## Dmel\CG1703 (ATP-binding cassette sub-family F member 1), Drosophila melanogaster

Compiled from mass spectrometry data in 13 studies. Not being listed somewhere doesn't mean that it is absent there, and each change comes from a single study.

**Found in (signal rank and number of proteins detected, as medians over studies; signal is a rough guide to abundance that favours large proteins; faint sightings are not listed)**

  embryo; no. 540 of 1600 (1 study)
  testis; no. 1000 of 5700 (1 study)
  prepupa; no. 2100 of 6900 (1 study)
  larva; no. 2000 of 5100 (2 studies, 1900 to 2100)
  midgut; no. 1500 of 2400 (1 study)
  head; no. 2400 of 5800 (2 studies, 2200 to 2700)

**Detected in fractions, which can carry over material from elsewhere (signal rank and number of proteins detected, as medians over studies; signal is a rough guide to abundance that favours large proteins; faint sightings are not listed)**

  L2-4 cells, final pellet; no. 250 of 3300 (1 study)
  Kc167 cells, nucleus; no. 820 of 3600 (1 study)
  S2 cells, lipid droplets; no. 1200 of 4100 (1 study)

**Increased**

  salm knockdown vs wild type, in indirect flight muscles of adult Drosophila melanogaster: 1.6x (n=2)

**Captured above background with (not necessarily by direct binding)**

  UV crosslinked vs non-crosslinked, in oligo-dT polyA+ RNA pull-downs from Drosophila S2 cells: 9.9x (n=3)
  formaldehyde crosslinked vs non-crosslinked, in oligo-dT polyA+ RNA pull-downs from Drosophila S2 cells: 16x (n=3)
  2'5'OA vs ATP, in nucleic acid affinity pull-downs from lysates of Drosophila melanogaster S2 cells: 410x (n=4)